Title: Methylocystis sp. strain SC2 grown with 75 mM versus 1 mM ammonium (1 to 329 of 658)

Methylocystis sp. SC2 is a methanotroph whose methane monooxygenase also oxidises ammonia to toxic hydroxylamine, which hydroxylamine oxidoreductase must remove. At high concentration, ammonium also causes ionic and osmotic stress. Cultures grown on methane with 75 mM ammonium, near the strain's limit for growth, were compared with cultures at the standard 1 mM, both at mid-exponential phase.

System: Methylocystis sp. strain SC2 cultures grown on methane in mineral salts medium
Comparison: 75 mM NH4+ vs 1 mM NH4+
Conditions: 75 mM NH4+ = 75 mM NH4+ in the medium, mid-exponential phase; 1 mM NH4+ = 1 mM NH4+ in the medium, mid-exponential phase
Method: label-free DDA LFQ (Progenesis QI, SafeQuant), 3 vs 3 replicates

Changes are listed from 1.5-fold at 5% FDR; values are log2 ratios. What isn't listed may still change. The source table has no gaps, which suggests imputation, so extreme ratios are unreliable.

Of 1880 proteins compared, 370 were higher and 288 lower in “75 mM NH4+” than in “1 mM NH4+”.

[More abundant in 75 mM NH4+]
Symbol	Protein name	Log2 fold change	Replicates agreeing
SC2p2_01190	Multicopper oxidase type 3	+4.9	3/3
BN69_1382	Extracellular solute-binding protein family 5	+4.2	3/3
BN69_3254	Uncharacterized protein	+4.2	3/3
SC2p1_01870	Single-stranded DNA-binding protein	+3.9	3/3
avhB10	Type IV secretory pathway protein, AvhB10	+3.8	3/3
BN69_2744	Cystathionine gamma-synthase	+3.7	3/3
BN69_1151	Uncharacterized protein	+3.6	3/3
BN69_0100	Uncharacterized protein	+3.5	3/3
BN69_0379	Uncharacterized protein	+3.4	3/3
BN69_2301	Uncharacterized protein	+3.4	3/3
BN69_1676	Uncharacterized protein	+3.3	3/3
BN69_0942	Kazal domain protein	+3.3	3/3
BN69_3210	Uncharacterized protein	+3.2	3/3
BN69_0997	Pyruvate dehydrogenase(Acetyl-transferring) E1 component, beta subunit	+3.2	3/3
BN69_2599	CsbD family protein	+3.2	3/3
cobB	Hydrogenobyrinate a,c-diamide synthase	+2.9	3/3
BN69_1230	Uncharacterized protein	+2.8	3/3
BN69_3530	Cytochrome-c peroxidase	+2.8	3/3
BN69_2205	Stress-induced protein	+2.8	3/3
BN69_2097	Stress response DNA-binding protein (Dps)	+2.7	3/3
BN69_2214	Putative signal transduction histidine kinase	+2.7	3/3
BN69_2131	ErfK/YbiS/YcfS/YnhG family protein	+2.6	3/3
SC2p2_00370	Uncharacterized protein	+2.5	3/3
BN69_2001	SH3 type 3 domain protein	+2.5	3/3
BN69_2212	Uncharacterized protein	+2.5	3/3
BN69_2994	Uncharacterized protein	+2.4	3/3
BN69_3242	Hydroxylamine oxidase, Hao	+2.4	3/3
SC2p2_00260	Uncharacterized protein	+2.4	3/3
BN69_2211	TonB-dependent siderophore receptor	+2.3	3/3
avhB8	Type IV secretory pathway protein, AvhB8	+2.3	3/3
BN69_1393	Putative TPR domain protein	+2.3	3/3
BN69_3251	Uncharacterized protein	+2.3	3/3
BN69_2486	Osmosensitive K channel His kinase sensor	+2.3	3/3
BN69_0861	Putative signal transduction protein with CBS domains	+2.3	3/3
BN69_3214	Transcriptional regulator, GntR family with aminotransferase domain	+2.3	3/3
BN69_0804	Uncharacterized protein	+2.2	3/3
BN69_0040	Uncharacterized protein	+2.2	3/3
BN69_0580	Heat shock protein Hsp20	+2.2	3/3
BN69_2708	Putative PAS/PAC sensor signal transduction histidine kinase	+2.2	3/3
BN69_0217	Uncharacterized protein	+2.2	3/3
BN69_1939	Glutathione S-transferase, N-terminal domain	+2.2	3/3
mobD	Mobilisation protein, MobD	+2.2	3/3
BN69_3412	Uncharacterized protein	+2.2	3/3
BN69_1000	Acetyl-CoA acetyltransferase	+2.2	3/3
BN69_0983	Putative haem peroxidase / cupin, RmlC-type	+2.2	3/3
folE1	GTP cyclohydrolase 1	+2.2	3/3
SC2p2_00070	Uncharacterized protein	+2.1	3/3
BN69_3613	Radical SAM domain protein	+2.1	3/3
BN69_0996	Dihydrolipoyllysine-residue acetyltransferase	+2.1	3/3
BN69_0432	Oxidoreductase FAD/NAD(P)-binding domain protein	+2.1	3/3
BN69_1606	Uncharacterized protein	+2.1	3/3
BN69_1126	Hemerythrin HHE cation binding domain protein	+2.1	3/3
BN69_0990	Methylmalonate-semialdehyde dehydrogenase	+2.0	3/3
SC2p2_01200	Multicopper oxidase type 1	+2.0	3/3
rsmA	Ribosomal RNA small subunit methyltransferase A	+2.0	3/3
kdpB	Potassium-transporting ATPase ATP-binding subunit	+1.9	3/3
BN69_0418	Uncharacterized protein	+1.9	3/3
SC2p2_00450	Uncharacterized protein	+1.7	3/3
BN69_3416	Cytochrome-c3 hydrogenase/quinone oxidoreductase	+1.7	3/3
hcp	Hydroxylamine reductase	+1.7	3/3
BN69_1798	Iron-containing alcohol dehydrogenase	+1.7	3/3
BN69_0053	PfkB domain protein	+1.7	3/3
BN69_3593	Peptidoglycan-binding lysin domain containing protein	+1.7	3/3
BN69_3635	Uncharacterized protein	+1.7	3/3
BN69_0166	Uncharacterized protein	+1.7	3/3
BN69_0063	Chromosome segregation and condensation protein, ScpA	+1.7	3/3
devA	ABC transporter ATP-binding subunit, DevA type	+1.6	3/3
SC2p1_00400	Uncharacterized protein	+1.6	3/3
virD4	Type IV secretory pathway protein, VirD4	+1.6	3/3
BN69_2317	Response regulator receiver protein	+1.6	3/3
SC2p1_00390	Uncharacterized protein	+1.6	3/3
BN69_1078	Lytic transglycosylase catalytic	+1.6	3/3
BN69_0453	Putative outermembrane protein	+1.6	3/3
BN69_3156	3-deoxy-manno-octulosonate cytidylyltransferase	+1.6	3/3
BN69_3190	Uncharacterized protein	+1.6	3/3
BN69_2964	Uncharacterized protein	+1.6	3/3
BN69_3631	Patatin	+1.6	3/3
avhB7	Type IV secretory pathway protein, AvhB7	+1.6	3/3
kdpC	Potassium-transporting ATPase KdpC subunit	+1.6	3/3
BN69_1574	Glutathione peroxidase	+1.6	3/3
BN69_3117	Precorrin-6y C5,15-methyltransferase (Decarboxylating), CbiE subunit	+1.6	3/3
BN69_1344	Thiol-disulfide isomerase and thioredoxins	+1.6	3/3
BN69_2581	Uncharacterized protein	+1.5	3/3
BN69_2858	Uncharacterized protein	+1.5	3/3
BN69_1611	Probable NAD-dependent DNA ligase	+1.5	3/3
BN69_3243	Metallophosphoesterase	+1.5	3/3
BN69_3407	Sulfate ABC transporter, periplasmic sulfate-binding protein	+1.5	3/3
SC2p1_00080		+1.5	3/3
BN69_1343	BNR repeat-containing glycosyl hydrolase	+1.5	3/3
avhB9	Type IV secretory pathway protein, AvhB9	+1.5	3/3
BN69_3241	Putative HaoB	+1.5	3/3
BN69_1134	Sulphate transporter	+1.5	3/3
BN69_3201	Uncharacterized protein	+1.5	3/3
atpA2	ATP synthase subunit alpha	+1.5	3/3
BN69_2109	Uncharacterized protein	+1.5	3/3
BN69_0276	Uncharacterized protein	+1.5	3/3
BN69_1550	SagB-type dehydrogenase domain containing protein	+1.5	3/3
BN69_0768	Uncharacterized protein	+1.4	3/3
BN69_1384	Cytochrome-c peroxidase	+1.4	3/3
BN69_2040	Glycine dehydrogenase (aminomethyl-transferring)	+1.4	3/3
hdeA	Probable acid stress chaperone HdeA	+1.4	3/3
BN69_2846	Acriflavin resistance protein	+1.4	3/3
BN69_3436	Uncharacterized protein	+1.4	3/3
BN69_2947	DNA polymerase III, delta subunit	+1.4	3/3
BN69_1135	Carbonic anhydrase	+1.4	3/3
BN69_0633	Uncharacterized protein	+1.4	3/3
SC2p1_01450	Phosphoenolpyruvate synthase	+1.4	3/3
BN69_0395	Lipolytic protein G-D-S-L family	+1.4	3/3
alr	Alanine racemase	+1.4	3/3
BN69_3647	Uncharacterized protein	+1.4	3/3
BN69_0987	Uncharacterized protein	+1.4	3/3
SC2p1_00890	Efflux transporter, RND family, MFP subunit	+1.4	3/3
BN69_0294	Putative NADH dehydrogenase/NAD(P)H nitroreductase BN69_0294	+1.4	3/3
pdxA	4-hydroxythreonine-4-phosphate dehydrogenase	+1.3	3/3
BN69_2514	Uncharacterized protein	+1.3	3/3
BN69_3059	Translation elongation factor Small GTP-binding protein domain	+1.3	3/3
BN69_3115	Precorrin-4 C11-methyltransferase	+1.3	3/3
BN69_2132	Peptidase U6 penicillin-insensitive murein endopeptidase	+1.3	3/3
avhB4	Type IV secretory pathway protein, AvhB4	+1.3	3/3
BN69_0548	Coproporphyrinogen-III oxidase	+1.3	3/3
BN69_0012	Uncharacterized protein	+1.3	3/3
SC2p1_01110	Uncharacterized protein	+1.3	3/3
BN69_1537	Uncharacterized protein	+1.3	3/3
BN69_2564	Uncharacterized protein	+1.3	3/3
BN69_2549	Uncharacterized protein	+1.3	3/3
BN69_2037	Aminomethyltransferase	+1.3	3/3
BN69_1551	Uncharacterized protein	+1.3	3/3
BN69_3350	Uncharacterized protein	+1.3	3/3
BN69_2571	Extracellular solute-binding protein family 3	+1.3	3/3
BN69_0616	Hpt domain protein	+1.3	3/3
BN69_3181	ABC transporter family protein	+1.3	3/3
BN69_1552	Uncharacterized protein	+1.3	3/3
atpD2	ATP synthase subunit beta	+1.2	3/3
BN69_3064	Pyridoxamine 5'-phosphate oxidase / oxidoreductase, NAD-dependent	+1.2	3/3
BN69_2223	5-aminolevulinate synthase	+1.2	3/3
BN69_2071	Putative methyltransferase	+1.2	3/3
BN69_1212	Uncharacterized protein	+1.2	3/3
BN69_2916	Uncharacterized protein	+1.2	3/3
BN69_2392	Uncharacterized protein	+1.2	3/3
SC2p1_00900	Heavy metal efflux pump, CzcA family	+1.2	3/3
BN69_2218	Uncharacterized protein	+1.2	3/3
BN69_2856	Uncharacterized protein	+1.2	3/3
BN69_2279	Uncharacterized protein	+1.2	3/3
BN69_1578	Uncharacterized protein	+1.2	3/3
BN69_0140	Metallo-beta-lactamase family protein	+1.2	3/3
BN69_0170	Peptidase S8 and S53 subtilisin kexin sedolisin	+1.2	3/3
BN69_2454	Putative polyketide cyclase/dehydrase	+1.2	3/3
BN69_3195	Uncharacterized protein	+1.2	3/3
BN69_0340	RNA 2',3'-cyclic phosphodiesterase	+1.2	3/3
SC2p2_01220	Secretion protein HlyD family protein	+1.2	3/3
BN69_0618	FAD-dependent pyridine nucleotide-disulfide oxidoreductase	+1.2	3/3
BN69_3006	ChaC family protein	+1.2	3/3
BN69_2580	MxaD protein/polyketide cyclase/dehydrase	+1.2	3/3
BN69_2876	Integral membrane sensor signal transduction histidine kinase	+1.1	3/3
BN69_2823	4a-hydroxytetrahydrobiopterin dehydratase	+1.1	3/3
BN69_2519	Uncharacterized protein	+1.1	3/3
BN69_2579	von Willebrand factor type A	+1.1	3/3
BN69_2435	Cytochrome c oxidase subunit II	+1.1	3/3
BN69_2056	Uncharacterized protein	+1.1	3/3
SC2p2_00250	Uncharacterized protein	+1.1	3/3
BN69_2235	Carbonic anhydrase	+1.1	3/3
BN69_1365	Sulfur oxidation protein SoxZ	+1.1	3/3
BN69_1945	Permease component of an ABC transporteur-like protein	+1.1	3/3
BN69_2389	Methyltransferase FkbM family	+1.1	3/3
ybeY	Endoribonuclease YbeY	+1.1	3/3

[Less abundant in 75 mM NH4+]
Gene	Protein	Log2 fold change	Replicates agreeing
BN69_3203	Carbonic anhydrase	-4.3	3/3
SC2p2_00540	Putative integron gene cassette protein	-3.5	3/3
BN69_3202	Sulphate transporter	-3.4	3/3
BN69_2491	RND efflux system, outer membrane lipoprotein, NodT family	-2.9	3/3
SC2p1_02160	Uncharacterized protein	-2.8	3/3
BN69_2031	Phosphoglycerate mutase	-2.8	3/3
BN69_1062	Uncharacterized protein	-2.7	3/3
nrdJ	Ribonucleotide reductase	-2.7	3/3
BN69_2195	Putative DNA sulfur modification protein DndB	-2.7	3/3
BN69_0516	Transcriptional regulator/antitoxin, MazE	-2.6	3/3
BN69_0607	DEAD/DEAH box helicase domain protein	-2.5	3/3
BN69_1226	Porin	-2.5	3/3
BN69_0594	EF-Hand, Calmodulin	-2.2	3/3
BN69_0347	Replicative DNA helicase	-2.1	3/3
SC2p1_02150	Putative patatin-like phospholipase	-2.1	3/3
BN69_0485	O-methyltransferase family 2	-2.0	3/3
BN69_3170	Aldehyde oxidase and xanthine dehydrogenase molybdopterin binding	-2.0	3/3
BN69_0064	Segregation and condensation protein B	-1.9	3/3
BN69_0610	ABC transporter related protein	-1.9	3/3
BN69_2492	Efflux transporter, RND family, MFP subunit	-1.9	3/3
BN69_0899	Scaffold protein Nfu/NifU	-1.9	3/3
BN69_2267	Carbon starvation protein CstA	-1.9	3/3
dnaA	Chromosomal replication initiator protein DnaA	-1.8	3/3
BN69_3230	Glutathione S-transferase domain	-1.8	3/3
BN69_0213	Uncharacterized protein	-1.8	3/3
purF	Amidophosphoribosyltransferase	-1.8	3/3
BN69_2072	Cupin 2 conserved barrel domain protein	-1.8	3/3
dnaG	DNA primase	-1.8	3/3
BN69_2130	Uncharacterized protein	-1.7	3/3
BN69_2556	Methyltransferase type 11	-1.6	3/3
BN69_2493	Transporter, AcrB/AcrD/AcrF family	-1.6	3/3
BN69_0857	Porin	-1.6	3/3
BN69_1951	Permease of the major facilitator superfamily MFS_1	-1.5	3/3
BN69_3568	Inositol monophosphatase	-1.5	3/3
BN69_2498	Putative hemolysin-type calcium binding protein	-1.5	3/3
queA	S-adenosylmethionine:tRNA ribosyltransferase-isomerase	-1.4	3/3
BN69_2238	Transporter, AcrB/AcrD/AcrF family protein	-1.4	3/3
BN69_2021	ABC transporter related protein	-1.4	3/3
BN69_1060	Glycosyl transferase group 1	-1.4	3/3
BN69_1427	3-Oxoacyl-(Acyl-carrier-protein (ACP)) synthase III domain protein	-1.4	3/3
BN69_2260	Transcriptional regulator, ArsR family	-1.4	3/3
BN69_1690	Transcription regulator, TetR-like	-1.4	3/3
BN69_1426	Polyketide synthase	-1.4	3/3
BN69_0550	Uncharacterized protein	-1.4	3/3
BN69_2239	Efflux transporter, RND family, MFP subunit	-1.4	3/3
BN69_1380	ErfK/YbiS/YcfS/YnhG family protein	-1.3	3/3
BN69_0970	Uncharacterized protein	-1.3	3/3
BN69_2265	Multicopper oxidase type 2	-1.3	3/3
ndk	Nucleoside diphosphate kinase	-1.3	3/3
BN69_3153	DEAD/DEAH box helicase domain protein	-1.3	3/3
BN69_1688	Efflux transporter, RND family, MFP subunit	-1.3	3/3
BN69_0930	Nitrogen regulatory protein P-II	-1.3	3/3
BN69_3338	Putative glycoside hydrolase	-1.3	3/3
BN69_0705	Formaldehyde-activating enzyme	-1.3	3/3
BN69_1709	Hopanoid biosynthesis associated radical SAM protein HpnH	-1.3	3/3
serS	Serine--tRNA ligase	-1.3	3/3
ndvA	Beta-(1-->2)glucan export ATP-binding/permease protein NdvA	-1.3	3/3
BN69_2304	NAD-dependent epimerase/dehydratase	-1.3	3/3
BN69_2221	ErfK/YbiS/YcfS/YnhG family protein	-1.3	3/3
rnd	Ribonuclease D	-1.2	3/3
BN69_2254	Beta-lactamase domain protein	-1.2	3/3
BN69_1295	Phosphotransferase system, phosphocarrier protein HPr	-1.2	3/3
BN69_3147	Single-stranded DNA-binding protein	-1.2	3/3
BN69_1790	Alpha/beta hydrolase fold protein	-1.2	3/3
surE	5'-nucleotidase SurE	-1.2	3/3
gltX2	Glutamate--tRNA ligase	-1.2	3/3
BN69_1362	Putative cytochrome c protein	-1.2	3/3
trpS	Tryptophan--tRNA ligase	-1.2	3/3
BN69_3209	Uncharacterized protein	-1.1	3/3
BN69_2513	Di-heme cytochrome c peroxidase	-1.1	3/3
BN69_0634	Glutamate/cysteine ligase	-1.1	3/3
efp	Translation elongation factor P (EF-P)	-1.1	3/3
BN69_1108	Uncharacterized protein	-1.1	3/3
hisD	Histidinol dehydrogenase	-1.1	3/3
gmk	Guanylate kinase	-1.1	3/3
BN69_2752	Uncharacterized protein	-1.1	3/3
smc	Chromosome partition protein Smc	-1.1	3/3
BN69_0914	Nitrogen regulatory protein P-II	-1.1	3/3
BN69_1072	PpGpp synthetase I, SpoT/RelA	-1.1	3/3
BN69_0020	O-succinylhomoserine sulfhydrylase	-1.1	3/3
BN69_2231	Pseudouridine synthase	-1.1	3/3
BN69_1729	GTP-binding protein TypA (Tyrosine phosphorylated protein A)	-1.1	3/3
htpG	Chaperone protein HtpG	-1.1	3/3
BN69_1046	Flavoprotein	-1.1	3/3
BN69_0022	Cytochrome c family protein	-1.1	3/3
aroA	3-phosphoshikimate 1-carboxyvinyltransferase	-1.1	3/3
prfC	Peptide chain release factor 3	-1.1	3/3
BN69_2236	Rhodanese domain protein	-1.1	3/3
BN69_0380	Aspartokinase	-1.1	3/3
prfA	Peptide chain release factor 1	-1.1	3/3
BN69_2160	DNA polymerase III, epsilon subunit	-1.1	3/3
BN69_0735	Uncharacterized protein	-1.0	3/3
BN69_1044	Dihydroneopterin aldolase	-1.0	3/3
BN69_1916	Uncharacterized protein	-1.0	3/3
BN69_2418	Peptide chain release factor 2	-1.0	3/3
BN69_0593	TonB-dependent receptor	-1.0	3/3
BN69_3319	SmpA/OmlA domain-containing protein	-1.0	3/3
BN69_1090	UTP-glucose-1-phosphate uridylyltransferase	-1.0	3/3
glnE	Glutamate-ammonia-ligase adenylyltransferase	-1.0	3/3
dnaE	DNA-directed DNA polymerase	-1.0	3/3
aspS	Aspartyl-tRNA synthetase	-1.0	3/3
BN69_0361	Type I secretion outer membrane protein, TolC family	-1.0	3/3
BN69_3567	GCN5-related N-acetyltransferase	-1.0	3/3
thiC	Phosphomethylpyrimidine synthase	-1.0	3/3
BN69_0444	Uncharacterized protein	-1.0	3/3
BN69_1566	Uncharacterized protein	-1.0	3/3
lysA	Diaminopimelate decarboxylase	-1.0	3/3
BN69_1360	Rhodanese domain protein	-1.0	3/3
BN69_3541	Aminotransferase class I and II	-1.0	3/3
BN69_2059	Uncharacterized protein	-1.0	3/3
BN69_1163	ABC transporter related protein	-1.0	3/3
BN69_1887	Uncharacterized protein	-1.0	3/3
tgt	Queuine tRNA-ribosyltransferase	-0.9	3/3
mutM	Formamidopyrimidine-DNA glycosylase	-0.9	3/3
BN69_0511	Uncharacterized protein	-0.9	3/3
BN69_0212	Phasin	-0.9	3/3
BN69_2044	Sodium/hydrogen exchanger	-0.9	3/3
BN69_2932	Cation diffusion facilitator family transporter	-0.9	3/3
BN69_2918	Signal transduction histidine kinase	-0.9	3/3
ispG	4-hydroxy-3-methylbut-2-en-1-yl diphosphate synthase (flavodoxin)	-0.9	3/3
BN69_1673	Poly(R)-hydroxyalkanoic acid synthase, class I	-0.9	3/3
BN69_2311	Uncharacterized protein	-0.9	3/3
purA	Adenylosuccinate synthetase	-0.9	3/3
BN69_3377	ABC transporter related protein	-0.9	3/3
BN69_3290	Predicted permease	-0.9	3/3
BN69_0916	5'-Nucleotidase domain-containing protein	-0.9	3/3
ilvD	Dihydroxy-acid dehydratase	-0.9	3/3
BN69_1973	DNA polymerase III subunit beta	-0.9	3/3
BN69_0016	TonB-dependent receptor	-0.9	3/3
BN69_1957	Homospermidine synthase	-0.9	3/3
BN69_1782	Magnesium transporter MgtE	-0.9	3/3
BN69_0360	Uncharacterized protein	-0.9	3/3
leuA	2-isopropylmalate synthase	-0.9	3/3
hemH	Ferrochelatase	-0.9	3/3
BN69_1674	Alanine dehydrogenase	-0.9	3/3
BN69_1958	Acylglycerophosphoethanolamine acyltransferase	-0.9	3/3
BN69_2047	Putative addiction module antidote protein, CopG/Arc/MetJ family	-0.9	3/3
BN69_1893	Endoribonuclease L-PSP	-0.9	3/3
BN69_1131	Endoribonuclease L-PSP	-0.9	3/3
BN69_3400	Methyltransferase type 11	-0.9	3/3
BN69_0776	Molybdenum ABC transporter, periplasmic molybdate-binding protein	-0.9	3/3
def	Peptide deformylase	-0.9	3/3
BN69_0441	Putative periplasmic ligand binding sensor protein	-0.9	3/3
BN69_1032	Ppx/GppA phosphatase	-0.9	3/3
BN69_0446	Uncharacterized protein	-0.9	3/3
fumC	Fumarate hydratase class II	-0.9	3/3
guaA	GMP synthase [glutamine-hydrolyzing]	-0.9	3/3
BN69_1251	Signal peptide peptidase SppA, 36K type	-0.9	3/3
BN69_2244	FAD-dependent pyridine nucleotide-disulfide oxidoreductase	-0.9	3/3
BN69_1161	ErfK/YbiS/YcfS/YnhG family protein	-0.9	3/3
BN69_2261	Methylenetetrahydrofolate reductase	-0.9	3/3
BN69_1707	Squalene-hopene cyclase	-0.9	3/3
proB	Glutamate 5-kinase	-0.9	3/3
mutS	DNA mismatch repair protein MutS	-0.8	3/3
BN69_0552	AMP-dependent synthetase and ligase	-0.8	3/3
BN69_0021	2'-deoxycytidine 5'-triphosphate deaminase	-0.8	3/3
BN69_3285	Methyltransferase	-0.8	3/3
BN69_1777	Uncharacterized protein	-0.8	3/3
BN69_0447	Tetratricopeptide TPR_2	-0.8	3/3
uvrA	UvrABC system protein A	-0.8	3/3
BN69_1101	Conserved hypothetical proein	-0.8	3/3
BN69_0707	UPF0276 protein BN69_0707	-0.8	3/3
folE2	GTP cyclohydrolase 1	-0.8	3/3
BN69_2966	Uncharacterized protein	-0.8	3/3

Stress proteins such as a CsbD-family protein, Dps, a stress-induced protein and cytochrome-c peroxidase rise several-fold, and Hao is up about fivefold. Type IV secretion components (AvhB10, VirD4) also increase. A carbonic anhydrase and the neighbouring sulphate transporter fall 10- to 20-fold, and DNA replication proteins and ribosomal proteins are lower, in line with the slower growth at this load.